FTN_1267 ATP-binding Cassette (ABC) superfamily protein, Francisella tularensis

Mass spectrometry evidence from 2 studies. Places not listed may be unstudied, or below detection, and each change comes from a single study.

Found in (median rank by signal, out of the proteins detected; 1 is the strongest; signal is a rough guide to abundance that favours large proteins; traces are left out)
cultured cells: #850 of 1300 (1 study)

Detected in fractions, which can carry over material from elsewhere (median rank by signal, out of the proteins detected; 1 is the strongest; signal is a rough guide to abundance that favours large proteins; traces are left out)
cultured cells, membranes: #260 of 1100 (1 study)

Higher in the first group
Francisella novicida U112 (CIP56.12) bacterial cultures grown in MMH medium to late logarithmic phase | ldcF deletion vs wild type | 3.3-fold (n=5)
membrane-enriched fraction of Francisella tularensis subsp. novicida U112 cultures | lpxD1 null mutant vs wild type, both at 25 °C | 2-fold (n=3)